cysN Sulfate adenylyltransferase, Cupriavidus metallidurans

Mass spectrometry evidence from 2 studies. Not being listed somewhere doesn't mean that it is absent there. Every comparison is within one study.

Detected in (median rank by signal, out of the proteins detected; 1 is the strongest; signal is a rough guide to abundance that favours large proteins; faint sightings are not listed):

- cultured cells: no. 820 of 1900 (2 studies, 220 to 1400)

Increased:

- Cupriavidus metallidurans CH34 cells in mineral water | copper (5 days) vs untreated | 3.1-fold (n=3)
- Cupriavidus metallidurans CH34 cells in mineral water | copper ions (2 days) vs untreated | 11-fold (n=3)
- Cupriavidus metallidurans CH34 cells in mineral water | copper ions (3 days) vs untreated | 5.8-fold (n=3)
- Cupriavidus metallidurans CH34 cells in mineral water | copper ions (4 days) vs untreated | 5.9-fold (n=3)